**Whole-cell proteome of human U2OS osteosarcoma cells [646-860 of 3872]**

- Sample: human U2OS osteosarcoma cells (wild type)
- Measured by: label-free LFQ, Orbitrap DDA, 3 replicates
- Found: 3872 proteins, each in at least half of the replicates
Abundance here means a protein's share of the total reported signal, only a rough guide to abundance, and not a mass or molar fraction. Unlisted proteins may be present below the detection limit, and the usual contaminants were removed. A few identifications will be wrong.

Rank	Symbol	Name	Amount (%)
646	ARL6IP1	ADP-ribosylation factor-like protein 6-interacting protein 1	0.024
647	TXNRD1	Thioredoxin reductase 1, cytoplasmic	0.024
648	ZYX	Zyxin	0.024
649	TRRAP	Transformation/transcription domain-associated protein	0.024
650	ACO2	Aconitate hydratase, mitochondrial	0.024
651	GARS1	Glycine--tRNA ligase	0.024
652	RPS27L	Ribosomal protein eS27-like	0.024
653	EWSR1	RNA-binding protein EWS	0.024
654	GSPT1	Eukaryotic peptide chain release factor GTP-binding subunit ERF3A	0.024
655	RNF40	E3 ubiquitin-protein ligase BRE1B	0.024
656	TAGLN	Transgelin	0.024
657	SURF4	Surfeit locus protein 4	0.024
658	TARDBP	TAR DNA-binding protein 43	0.024
659	RPA2	Replication protein A 32 kDa subunit	0.024
660	PPP2CB	Serine/threonine-protein phosphatase 2A catalytic subunit beta isoform	0.024
661	COTL1	Coactosin-like protein	0.024
662	TXNL1	Thioredoxin-like protein 1	0.024
663	TWF1	Twinfilin-1	0.024
664	MCM4	DNA replication licensing factor MCM4	0.024
665	HSD17B10	3-hydroxyacyl-CoA dehydrogenase type-2	0.024
666	RRM2	Ribonucleoside-diphosphate reductase subunit M2	0.024
667	SARS1	Serine--tRNA ligase, cytoplasmic	0.024
668	NUDT1	Oxidized purine nucleoside triphosphate hydrolase	0.024
669	GLO1	Lactoylglutathione lyase	0.024
670	TBCB	Tubulin-folding cofactor B	0.024
671	ATP6V1B2	V-type proton ATPase subunit B, brain isoform	0.024
672	PCK2	Phosphoenolpyruvate carboxykinase [GTP], mitochondrial	0.023
673	NMT1	Glycylpeptide N-tetradecanoyltransferase 1	0.023
674	LMAN1	Protein ERGIC-53	0.023
675	PSMC4	26S proteasome regulatory subunit 6B	0.023
676	GFPT1	Glutamine--fructose-6-phosphate aminotransferase [isomerizing] 1	0.023
677	EIF3I	Eukaryotic translation initiation factor 3 subunit I	0.023
678	CSDE1	Cold shock domain-containing protein E1	0.023
679	VBP1	Prefoldin subunit 3	0.023
680	PSMD14	26S proteasome non-ATPase regulatory subunit 14	0.023
681	CPNE3	Copine-3	0.023
682	AGPS	Alkyldihydroxyacetonephosphate synthase, peroxisomal	0.023
683	SUPT16H	FACT complex subunit SPT16	0.023
684	SRP9	Signal recognition particle 9 kDa protein	0.023
685	RAB2A	Ras-related protein Rab-2A	0.023
686	HAT1	Histone acetyltransferase type B catalytic subunit	0.023
687	DSTN	Destrin	0.023
688	RTN3	Reticulon-3	0.023
689	KIF11	Kinesin-like protein KIF11	0.023
690	NUTF2	Nuclear transport factor 2	0.023
691	KPNA6	Importin subunit alpha-7	0.023
692	TKT	Transketolase	0.023
693	ATP5PF	ATP synthase peripheral stalk subunit F6, mitochondrial	0.023
694	TFRC	Transferrin receptor protein 1	0.023
695	ZNF638	Zinc finger protein 638	0.023
696	TNPO1	Transportin-1	0.023
697	PGM1	Phosphoglucomutase-1	0.023
698	APMAP	Adipocyte plasma membrane-associated protein	0.023
699	ARPC2	Actin-related protein 2/3 complex subunit 2	0.023
700	CNN3	Calponin-3	0.022
701	YKT6	Synaptobrevin homolog YKT6	0.022
702	HLA-C	HLA class I histocompatibility antigen, C alpha chain	0.022
703	ESYT1	Extended synaptotagmin-1	0.022
704	EIF3M	Eukaryotic translation initiation factor 3 subunit M	0.022
705	IPO9	Importin-9	0.022
706	API5	Apoptosis inhibitor 5	0.022
707	OAT	Ornithine aminotransferase, mitochondrial	0.022
708	CDC37	Hsp90 co-chaperone Cdc37	0.022
709	TFG	Protein TFG	0.022
710	PARK7	Parkinson disease protein 7	0.022
711	ALDH2	Aldehyde dehydrogenase, mitochondrial	0.022
712	ARPC1B	Actin-related protein 2/3 complex subunit 1B	0.022
713	EIF3H	Eukaryotic translation initiation factor 3 subunit H	0.022
714	PDAP1	28 kDa heat- and acid-stable phosphoprotein	0.022
715	U2AF2	Splicing factor U2AF 65 kDa subunit	0.022
716	ACACA	Acetyl-CoA carboxylase 1	0.022
717	PSMD4	26S proteasome non-ATPase regulatory subunit 4	0.022
718	TBCA	Tubulin-specific chaperone A	0.022
719	ANXA7	Annexin A7	0.022
720	CYRIB	CYFIP-related Rac1 interactor B	0.022
721	COPA	Coatomer subunit alpha	0.021
722	TBRG4	FAST kinase domain-containing protein 4	0.021
723	NCAPD2	Condensin complex subunit 1	0.021
724	HARS1	Histidine--tRNA ligase, cytoplasmic	0.021
725	SLIRP	SRA stem-loop-interacting RNA-binding protein, mitochondrial	0.021
726	TUBB3	Tubulin beta-3 chain	0.021
727	SLC39A14	Metal cation symporter ZIP14	0.021
728	RPL37A	Large ribosomal subunit protein eL43	0.021
729	DDX17	Probable ATP-dependent RNA helicase DDX17	0.021
730	NOP2	28S rRNA (cytosine(4447)-C(5))-methyltransferase	0.021
731	TMPO	Lamina-associated polypeptide 2, isoform alpha	0.021
732	AP2B1	AP-2 complex subunit beta	0.021
733	GAGE2D/GAGE2A/GAGE2B/…	G antigen 2D	0.021
734	NEDD8	Ubiquitin-like protein NEDD8	0.021
735	LTA4H	Leukotriene A-4 hydrolase	0.021
736	EIF4G2	Eukaryotic translation initiation factor 4 gamma 2	0.021
737	DNAJC8	DnaJ homolog subfamily C member 8	0.021
738	ELOC	Elongin-C	0.021
739	TUBB6	Tubulin beta-6 chain	0.021
740	MARCKSL1	MARCKS-related protein	0.021
741	HPRT1	Hypoxanthine-guanine phosphoribosyltransferase	0.021
742	CAPNS1	Calpain small subunit 1	0.021
743	ADSL	Adenylosuccinate lyase	0.021
744	RIPK1	Receptor-interacting serine/threonine-protein kinase 1	0.021
745	LAMC1	Laminin subunit gamma-1	0.021
746	EIF5	Eukaryotic translation initiation factor 5	0.021
747	FH	Fumarate hydratase, mitochondrial	0.021
748	TOP2A	DNA topoisomerase 2-alpha	0.02
749	WDHD1	WD repeat and HMG-box DNA-binding protein 1	0.02
750	PABPN1	Polyadenylate-binding protein 2	0.02
751	BUB3	Mitotic checkpoint protein BUB3	0.02
752	ACTR3	Actin-related protein 3	0.02
753	ACAT1	Acetyl-CoA acetyltransferase, mitochondrial	0.02
754	HM13	Signal peptide peptidase	0.02
755	PSMD12	26S proteasome non-ATPase regulatory subunit 12	0.02
756	PPID	Peptidyl-prolyl cis-trans isomerase D	0.02
757	CCAR2	Cell cycle and apoptosis regulator protein 2	0.02
758	PNP	Purine nucleoside phosphorylase	0.02
759	SF3A1	Splicing factor 3A subunit 1	0.02
760	UMPS	Uridine 5'-monophosphate synthase	0.02
761	GLUD1/GLUD2	Glutamate dehydrogenase 1, mitochondrial	0.02
762	EIF1	Eukaryotic translation initiation factor 1	0.02
763	NSUN2	RNA cytosine C(5)-methyltransferase NSUN2	0.02
764	SAFB	Scaffold attachment factor B1	0.02
765	RBM39	RNA-binding protein 39	0.02
766	ECHS1	Enoyl-CoA hydratase, mitochondrial	0.02
767	FERMT2	Fermitin family homolog 2	0.02
768	VAPA	Vesicle-associated membrane protein-associated protein A	0.02
769	PSMD6	26S proteasome non-ATPase regulatory subunit 6	0.02
770	EML4	Echinoderm microtubule-associated protein-like 4	0.02
771	EXOC6	Exocyst complex component 6	0.02
772	RDX	Radixin	0.02
773	ATP5PB	ATP synthase peripheral stalk subunit b, mitochondrial	0.02
774	GET3	ATPase GET3	0.02
775	STT3A	Dolichyl-diphosphooligosaccharide--protein glycosyltransferase subunit STT3A	0.02
776	BOLA2	BolA-like protein 2	0.02
777	USP14	Ubiquitin carboxyl-terminal hydrolase 14	0.02
778	TMEM33	Transmembrane protein 33	0.02
779	UBQLN1	Ubiquilin-1	0.019
780	PNN	Pinin	0.019
781	PPP1R14B	Protein phosphatase 1 regulatory subunit 14B	0.019
782	EIF4E	Eukaryotic translation initiation factor 4E	0.019
783	EEF1E1	Eukaryotic translation elongation factor 1 epsilon-1	0.019
784	ABCF2	ATP-binding cassette sub-family F member 2	0.019
785	ACTL6A	Actin-like protein 6A	0.019
786	SMU1	WD40 repeat-containing protein SMU1	0.019
787	UGGT1	UDP-glucose:glycoprotein glucosyltransferase 1	0.019
788	VPS35	Vacuolar protein sorting-associated protein 35	0.019
789	HDLBP	Vigilin	0.019
790	DPP3	Dipeptidyl peptidase 3	0.019
791	RCC2	Protein RCC2	0.019
792	PABPC4	Polyadenylate-binding protein 4	0.019
793	MOB1A/MOB1B	MOB kinase activator 1A	0.019
794	RAB1B	Ras-related protein Rab-1B	0.019
795	PDCD6IP	Programmed cell death 6-interacting protein	0.019
796	SEC13	Protein SEC13 homolog	0.019
797	RBM25	RNA-binding protein 25	0.019
798	TPD52	Tumor protein D52	0.019
799	HUWE1	E3 ubiquitin-protein ligase HUWE1	0.019
800	ARPC5	Actin-related protein 2/3 complex subunit 5	0.019
801	EIF4H	Eukaryotic translation initiation factor 4H	0.019
802	COPB2	Coatomer subunit beta'	0.019
803	WARS1	Tryptophan--tRNA ligase, cytoplasmic	0.019
804	TBC1D15	TBC1 domain family member 15	0.019
805	PITPNB	Phosphatidylinositol transfer protein beta isoform	0.019
806	DENR	Density-regulated protein	0.019
807	RCC1	Regulator of chromosome condensation	0.019
808	GDI1	Rab GDP dissociation inhibitor alpha	0.019
809	ARPC3	Actin-related protein 2/3 complex subunit 3	0.019
810	POLR2H	DNA-directed RNA polymerases I, II, and III subunit RPABC3	0.019
811	PANK4	4'-phosphopantetheine phosphatase	0.019
812	HDAC1	Histone deacetylase 1	0.018
813	EIF2AK2	Interferon-induced, double-stranded RNA-activated protein kinase	0.018
814	ETFB	Electron transfer flavoprotein subunit beta	0.018
815	GNAI2	Guanine nucleotide-binding protein G(i) subunit alpha-2	0.018
816	PPP2R1B	Serine/threonine-protein phosphatase 2A 65 kDa regulatory subunit A beta isoform	0.018
817	UBR4	E3 ubiquitin-protein ligase UBR4	0.018
818	OXCT1	Succinyl-CoA:3-ketoacid coenzyme A transferase 1, mitochondrial	0.018
819	TUBB2B	Tubulin beta-2B chain	0.018
820	DAZAP1	DAZ-associated protein 1	0.018
821	ATE1	Arginyl-tRNA--protein transferase 1	0.018
822	PLOD1	Procollagen-lysine,2-oxoglutarate 5-dioxygenase 1	0.018
823	PRDX5	Peroxiredoxin-5, mitochondrial	0.018
824	VPS26A	Vacuolar protein sorting-associated protein 26A	0.018
825	RNMT	mRNA cap guanine-N(7) methyltransferase	0.018
826	COX7A2	Cytochrome c oxidase subunit 7A2, mitochondrial	0.018
827	DDX18	ATP-dependent RNA helicase DDX18	0.018
828	SUMO1/SUMO1P1	Small ubiquitin-related modifier 1	0.018
829	ATP2A2	Sarcoplasmic/endoplasmic reticulum calcium ATPase 2	0.018
830	NDUFA4	Cytochrome c oxidase subunit NDUFA4	0.018
831	PSIP1	PC4 and SFRS1-interacting protein	0.018
832	ESD	S-formylglutathione hydrolase	0.018
833	BAG2	BAG family molecular chaperone regulator 2	0.018
834	CFL2	Cofilin-2	0.018
835	PDS5A	Sister chromatid cohesion protein PDS5 homolog A	0.018
836	ACOT7	Cytosolic acyl coenzyme A thioester hydrolase	0.018
837	FKBP10	Peptidyl-prolyl cis-trans isomerase FKBP10	0.018
838	PFDN6	Prefoldin subunit 6	0.018
839	RHOC	Rho-related GTP-binding protein RhoC	0.018
840	PAFAH1B3	Platelet-activating factor acetylhydrolase IB subunit alpha1	0.018
841	HNRNPUL1	Heterogeneous nuclear ribonucleoprotein U-like protein 1	0.018
842	NPC2	NPC intracellular cholesterol transporter 2	0.018
843	HACD3	Very-long-chain (3R)-3-hydroxyacyl-CoA dehydratase 3	0.018
844	ADH5	Alcohol dehydrogenase class-3	0.018
845	ALDH18A1	Delta-1-pyrroline-5-carboxylate synthase	0.018
846	GNPDA1	Glucosamine-6-phosphate deaminase 1	0.018
847	DKC1	H/ACA ribonucleoprotein complex subunit DKC1	0.018
848	DLAT	Dihydrolipoyllysine-residue acetyltransferase component of pyruvate dehydrogenase complex, mitochondrial	0.018
849	MAGED2	Melanoma-associated antigen D2	0.018
850	SNRPA1	U2 small nuclear ribonucleoprotein A'	0.018
851	ERO1A	ERO1-like protein alpha	0.018
852	MYH10	Myosin-10	0.018
853	PSPH	Phosphoserine phosphatase	0.018
854	H1-1	Histone H1.1	0.017
855	EEF1B2	Elongation factor 1-beta	0.017
856	SEC24C	Protein transport protein Sec24C	0.017
857	DRG1	Developmentally-regulated GTP-binding protein 1	0.017
858	COPZ1	Coatomer subunit zeta-1	0.017
859	NUDT5	ADP-sugar pyrophosphatase	0.017
860	CAT	Catalase	0.017